**Central carbon and energy metabolites in human glioma cells carrying an empty vector (HILIC LC-MS)**

Cultured human glioma cells transduced with an empty vector were extracted, and a targeted panel of glycolytic, pentose phosphate, citric acid cycle and nucleotide metabolites was measured by HILIC LC-MS. These cells serve as the control for an IDH1 knockdown. IDH1 is the cytosolic NADP-dependent isocitrate dehydrogenase, which turns isocitrate into alpha-ketoglutarate and makes NADPH.

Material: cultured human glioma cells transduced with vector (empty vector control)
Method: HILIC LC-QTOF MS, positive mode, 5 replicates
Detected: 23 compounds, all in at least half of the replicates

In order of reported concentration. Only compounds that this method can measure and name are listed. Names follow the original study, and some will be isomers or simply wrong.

compound	found in
Malic acid	5/5
Citric acid or Isocitric acid	5/5
AMP	5/5
ATP	5/5
ADP	5/5
NAD+	5/5
Hexose phosphate	5/5
Fructose 1,6-bisphosphate	5/5
Phosphoenolpyruvic acid	5/5
Erythrose 4-phosphate	5/5
GDP	5/5
NADPH	5/5
GTP	5/5
6-Phosphogluconic acid	5/5
Acetyl-CoA	5/5
Pentose phosphate	5/5
2-Phosphoglyceric acid or 3-Phosphoglyceric acid	5/5
NADH	5/5
Sedoheptulose 7-phosphate	5/5
Sedoheptulose	5/5
FAD	5/5
GMP	5/5
NADP+	4/5

Malate and citrate/isocitrate lead the panel, followed by the adenine nucleotides AMP and ATP. Several sugar phosphates cannot be told apart by this method and are reported as combined hexose or pentose phosphates.